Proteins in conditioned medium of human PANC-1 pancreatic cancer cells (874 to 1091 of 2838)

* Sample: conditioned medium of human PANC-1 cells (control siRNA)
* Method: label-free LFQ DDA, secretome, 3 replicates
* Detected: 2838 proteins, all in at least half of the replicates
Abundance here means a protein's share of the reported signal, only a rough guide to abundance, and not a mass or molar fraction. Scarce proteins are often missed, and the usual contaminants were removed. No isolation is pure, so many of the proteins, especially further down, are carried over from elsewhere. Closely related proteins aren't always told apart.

Thioredoxin domain-containing protein 12 (TXNDC12): 0.013%; Protein canopy homolog 2 (CNPY2): 0.013%; Tyrosine-protein phosphatase non-receptor type 11 (PTPN11): 0.013%; Disintegrin and metalloproteinase domain-containing protein 10 (ADAM10): 0.013%; Peptidyl-prolyl cis-trans isomerase FKBP3 (FKBP3): 0.013%; Valine--tRNA ligase (VARS1): 0.013%; Collagen alpha-1(V) chain (COL5A1): 0.013%; U1 small nuclear ribonucleoprotein A (SNRPA): 0.013%; DNA replication licensing factor MCM6 (MCM6): 0.013%; N-alpha-acetyltransferase 15, NatA auxiliary subunit (NAA15): 0.013%; Adenylosuccinate lyase (ADSL): 0.013%.
Cysteine-rich protein 2 (CRIP2): 0.013%; RAC-beta serine/threonine-protein kinase (AKT2): 0.013%; VWFA and cache domain-containing protein 1 (CACHD1): 0.013%; CAP-Gly domain-containing linker protein 1 (CLIP1): 0.013%; Golgi apparatus protein 1 (GLG1): 0.013%; Tripeptidyl-peptidase 2 (TPP2): 0.013%; Adenylyl cyclase-associated protein 2 (CAP2): 0.013%; Pleiotropic regulator 1 (PLRG1): 0.013%; UDP-GlcNAc:betaGal beta-1,3-N-acetylglucosaminyltransferase 7 (B3GNT7): 0.013%; Large ribosomal subunit protein eL27 (RPL27): 0.013%; Scaffold attachment factor B1 (SAFB): 0.013%.
COP9 signalosome complex subunit 3 (COPS3): 0.013%; Septin-11 (SEPTIN11): 0.013%; Steroid receptor RNA activator 1 (SRA1): 0.013%; Deoxyribonuclease TATDN1 (TATDN1): 0.013%; FACT complex subunit SPT16 (SUPT16H): 0.013%; Procollagen C-endopeptidase enhancer 2 (PCOLCE2): 0.013%; FACT complex subunit SSRP1 (SSRP1): 0.013%; RuvB-like 2 (RUVBL2): 0.013%; Receptor-type tyrosine-protein phosphatase S (PTPRS): 0.013%; Alpha-endosulfine (ENSA): 0.013%; 26S proteasome regulatory subunit 10B (PSMC6): 0.013%.
Zyxin (ZYX): 0.013%; Integrin alpha-V (ITGAV): 0.012%; COP9 signalosome complex subunit 5 (COPS5): 0.012%; Dynein light chain 1, cytoplasmic (DYNLL1): 0.012%; Nuclear protein localization protein 4 homolog (NPLOC4): 0.012%; Membrane cofactor protein (CD46): 0.012%; Large ribosomal subunit protein uL22 (RPL17): 0.012%; 1,4-alpha-glucan-branching enzyme (GBE1): 0.012%; Lysosomal acid glucosylceramidase (GBA1): 0.012%; Transcription factor BTF3 (BTF3): 0.012%; MARCKS-related protein (MARCKSL1): 0.012%.
Nectin-2 (NECTIN2): 0.012%; ATP-binding cassette sub-family E member 1 (ABCE1): 0.012%; Small ubiquitin-related modifier 1 (SUMO1/SUMO1P1): 0.012%; Beta-1,4-galactosyltransferase 1 (B4GALT1): 0.012%; Mitogen-activated protein kinase 1 (MAPK1): 0.012%; DNA fragmentation factor subunit alpha (DFFA): 0.012%; Small ribosomal subunit protein uS17 (RPS11): 0.012%; Methionine adenosyltransferase 2 subunit beta (MAT2B): 0.012%; Nucleolar RNA helicase 2 (DDX21): 0.012%; NudC domain-containing protein 1 (NUDCD1): 0.012%; Polypeptide N-acetylgalactosaminyltransferase 10 (GALNT10): 0.012%.
26S proteasome regulatory subunit 4 (PSMC1): 0.012%; cAMP-dependent protein kinase catalytic subunit beta (PRKACB): 0.012%; Serine/threonine-protein kinase PAK 2 (PAK2): 0.012%; Sorting nexin-3 (SNX3): 0.012%; Ras-related protein Rab-11B (RAB11B/RAB11A): 0.012%; Src substrate cortactin (CTTN): 0.012%; CD2-associated protein (CD2AP): 0.012%; Large ribosomal subunit protein uL18 (RPL5): 0.012%; Protein arginine N-methyltransferase 5 (PRMT5): 0.012%; Utrophin (UTRN): 0.012%; NEDD8-activating enzyme E1 regulatory subunit (NAE1): 0.012%.
SEC23-interacting protein (SEC23IP): 0.012%; Semaphorin-4C (SEMA4C): 0.012%; E3 SUMO-protein ligase RanBP2 (RANBP2): 0.012%; Protein transport protein Sec23B (SEC23B): 0.012%; 26S proteasome non-ATPase regulatory subunit 12 (PSMD12): 0.012%; Tenascin (TNC): 0.012%; Large ribosomal subunit protein eL22 (RPL22): 0.012%; C-C motif chemokine 5 (CCL5): 0.011%; Protein enabled homolog (ENAH): 0.011%; Vascular endothelial growth factor C (VEGFC): 0.011%; Small ribosomal subunit protein uS13 (RPS18): 0.011%.
Large ribosomal subunit protein eL13 (RPL13): 0.011%; Barrier-to-autointegration factor (BANF1): 0.011%; DnaJ homolog subfamily B member 1 (DNAJB1): 0.011%; Large ribosomal subunit protein uL3 (RPL3): 0.011%; Latexin (LXN): 0.011%; Follistatin-related protein 5 (FSTL5): 0.011%; Splicing factor 3B subunit 1 (SF3B1): 0.011%; 182 kDa tankyrase-1-binding protein (TNKS1BP1): 0.011%; RNA polymerase II-associated factor 1 homolog (PAF1): 0.011%; Polyadenylate-binding protein-interacting protein 1 (PAIP1): 0.011%; Large ribosomal subunit protein eL6 (RPL6): 0.011%.
Peptidyl-prolyl cis-trans isomerase C (PPIC): 0.011%; Endothelial differentiation-related factor 1 (EDF1): 0.011%; Histone deacetylase 2 (HDAC2): 0.011%; RWD domain-containing protein 1 (RWDD1): 0.011%; Protein phosphatase methylesterase 1 (PPME1): 0.011%; Protein transport protein Sec31A (SEC31A): 0.011%; NIF3-like protein 1 (NIF3L1): 0.011%; Small ribosomal subunit protein eS25 (RPS25): 0.011%; ERO1-like protein alpha (ERO1A): 0.011%; UPF0696 protein C11orf68 (C11orf68): 0.011%; Isoleucine--tRNA ligase, cytoplasmic (IARS1): 0.011%.
Lysosomal alpha-glucosidase (GAA): 0.011%; Tubulin alpha-1A chain (TUBA1A/TUBA3D/TUBA3C/…): 0.011%; Clathrin interactor 1 (CLINT1): 0.011%; COP9 signalosome complex subunit 1 (GPS1): 0.011%; S-formylglutathione hydrolase (ESD): 0.011%; 6-phosphogluconolactonase (PGLS): 0.011%; F-box-like/WD repeat-containing protein TBL1XR1 (TBL1XR1): 0.011%; Large ribosomal subunit protein uL23 (RPL23A): 0.011%; Large ribosomal subunit protein uL24 (RPL26): 0.011%; Serine/threonine-protein kinase 24 (STK24): 0.011%; Large ribosomal subunit protein eL32 (RPL32): 0.011%.
DCN1-like protein 1 (DCUN1D1): 0.011%; Probable ATP-dependent RNA helicase DDX6 (DDX6): 0.011%; Carbonic anhydrase-related protein (CA8): 0.011%; Matrix remodeling-associated protein 8 (MXRA8): 0.011%; Ribosome biogenesis protein WDR12 (WDR12): 0.011%; Mitotic checkpoint protein BUB3 (BUB3): 0.01%; Importin subunit alpha-4 (KPNA3): 0.01%; Nck-associated protein 1 (NCKAP1): 0.01%; Protein mago nashi homolog (MAGOH/MAGOHB): 0.01%; Interferon lambda-1 (IFNL1): 0.01%; BUB3-interacting and GLEBS motif-containing protein ZNF207 (ZNF207): 0.01%.
Methionine--tRNA ligase, cytoplasmic (MARS1): 0.01%; Serine/arginine-rich splicing factor 7 (SRSF7): 0.01%; Seizure 6-like protein 2 (SEZ6L2): 0.01%; Large ribosomal subunit protein eL8 (RPL7A): 0.01%; Protein transport protein Sec24C (SEC24C): 0.01%; Ubiquitin-fold modifier-conjugating enzyme 1 (UFC1): 0.01%; Endoplasmic reticulum resident protein 29 (ERP29): 0.01%; Triokinase/FMN cyclase (TKFC): 0.01%; Serine/arginine-rich splicing factor 2 (SRSF2): 0.01%; Vacuolar protein sorting-associated protein 26A (VPS26A): 0.01%; NAD(P)H-hydrate epimerase (NAXE): 0.01%.
Thymidine phosphorylase (TYMP): 0.01%; DNA replication licensing factor MCM2 (MCM2): 0.01%; Thyroid hormone receptor-associated protein 3 (THRAP3): 0.01%; Small ribosomal subunit protein uS10 (RPS20): 0.01%; Cleavage and polyadenylation specificity factor subunit 5 (NUDT21): 0.01%; Shootin-1 (SHTN1): 0.0099%; Gamma-glutamylcyclotransferase (GGCT): 0.0099%; Density-regulated protein (DENR): 0.0099%; Large ribosomal subunit protein uL2 (RPL8): 0.0098%; Small ribosomal subunit protein uS4 (RPS9): 0.0098%; Protein S100-A10 (S100A10): 0.0098%.
Golgin subfamily B member 1 (GOLGB1): 0.0098%; Protein SEC13 homolog (SEC13): 0.0098%; Glutamine--fructose-6-phosphate aminotransferase [isomerizing] 1 (GFPT1): 0.0098%; HLA class I histocompatibility antigen, C alpha chain (HLA-C): 0.0097%; Tubulin beta-8 chain (TUBB8): 0.0097%; Protein diaphanous homolog 1 (DIAPH1): 0.0097%; Cytoplasmic FMR1-interacting protein 1 (CYFIP1): 0.0097%; Lysosomal acid lipase/cholesteryl ester hydrolase (LIPA): 0.0097%; NEDD8-activating enzyme E1 catalytic subunit (UBA3): 0.0096%; Huntingtin-interacting protein K (HYPK): 0.0096%; Small ribosomal subunit protein eS8 (RPS8): 0.0096%.
Heat shock protein beta-1 (HSPB1): 0.0096%; Protein transport protein Sec23A (SEC23A): 0.0096%; PEST proteolytic signal-containing nuclear protein (PCNP): 0.0095%; Uroporphyrinogen decarboxylase (UROD): 0.0095%; MHC class I polypeptide-related sequence A (MICA): 0.0095%; 26S proteasome non-ATPase regulatory subunit 4 (PSMD4): 0.0095%; Beta/gamma crystallin domain-containing protein 1 (CRYBG1): 0.0095%; Beta-1,3-N-acetylglucosaminyltransferase lunatic fringe (LFNG): 0.0095%; Paxillin (PXN): 0.0094%; Transportin-3 (TNPO3): 0.0094%; UDP-glucose 6-dehydrogenase (UGDH): 0.0094%.
Protein flightless-1 homolog (FLII): 0.0094%; Costars family protein ABRACL (ABRACL): 0.0094%; Clathrin light chain A (CLTA): 0.0094%; Tropomodulin-3 (TMOD3): 0.0094%; AP-2 complex subunit mu (AP2M1): 0.0094%; UDP-glucose:glycoprotein glucosyltransferase 1 (UGGT1): 0.0093%; Aspartate aminotransferase, mitochondrial (GOT2): 0.0093%; Histone acetyltransferase type B catalytic subunit (HAT1): 0.0093%; DNA topoisomerase 1 (TOP1): 0.0093%; Cytochrome c oxidase subunit 6B1 (COX6B1): 0.0093%; RNA-binding protein EWS (EWSR1): 0.0093%.
Protein S100-A16 (S100A16): 0.0093%; Profilin (PFN2): 0.0093%; Leucine-rich repeat-containing protein 47 (LRRC47): 0.0092%; Junction plakoglobin (JUP): 0.0092%; Probable ATP-dependent RNA helicase DDX5 (DDX5): 0.0092%; Rho GTPase-activating protein 1 (ARHGAP1): 0.0092%; DAZ-associated protein 1 (DAZAP1): 0.0092%; Latent-transforming growth factor beta-binding protein 3 (LTBP3): 0.0092%; Neuroserpin (SERPINI1): 0.0092%; Copine-8 (CPNE8): 0.0092%; Oligoribonuclease, mitochondrial (REXO2): 0.0092%.
ADP-ribosylhydrolase ARH3 (ADPRS): 0.0092%; Eukaryotic initiation factor 4A-II (EIF4A2): 0.0092%; N-alpha-acetyltransferase 10 (NAA10): 0.0091%; Small ribosomal subunit protein uS11 (RPS14): 0.0091%; Ras-related C3 botulinum toxin substrate 1 (RAC1/RAC3/RAC2): 0.0091%; Glycerol-3-phosphate phosphatase (PGP): 0.0091%; Cold shock domain-containing protein E1 (CSDE1): 0.0091%; Cdc42-interacting protein 4 (TRIP10): 0.0091%; Chromobox protein homolog 1 (CBX1): 0.009%; Splicing factor 3B subunit 5 (SF3B5): 0.009%; Cullin-2 (CUL2): 0.009%.
U1 small nuclear ribonucleoprotein 70 kDa (SNRNP70): 0.009%; Ubiquitin carboxyl-terminal hydrolase (UCHL5): 0.009%; SH2 domain-containing protein 4A (SH2D4A): 0.009%; PITH domain-containing protein 1 (PITHD1): 0.009%; AP-1 complex subunit beta-1 (AP1B1): 0.009%; Ubiquitin-associated protein 2-like (UBAP2L): 0.0089%; Ribosyldihydronicotinamide dehydrogenase [quinone] (NQO2): 0.0089%; Exostosin-2 (EXT2): 0.0089%; Pterin-4-alpha-carbinolamine dehydratase (PCBD1): 0.0089%; Protein PRRC2C (PRRC2C): 0.0089%; Acyl-protein thioesterase 2 (LYPLA2): 0.0089%.
Small ribosomal subunit protein eS4, X isoform (RPS4X/RPS4Y1): 0.0089%; Ubiquitin carboxyl-terminal hydrolase 15 (USP15): 0.0088%; Calcium-regulated heat-stable protein 1 (CARHSP1): 0.0088%; Large ribosomal subunit protein eL31 (RPL31): 0.0088%; Acyl-protein thioesterase 1 (LYPLA1): 0.0088%; Ataxin-2-like protein (ATXN2L): 0.0088%; Epidermal growth factor receptor substrate 15-like 1 (EPS15L1): 0.0088%; Epithelial discoidin domain-containing receptor 1 (DDR1): 0.0088%; Splicing factor 3B subunit 4 (SF3B4): 0.0088%.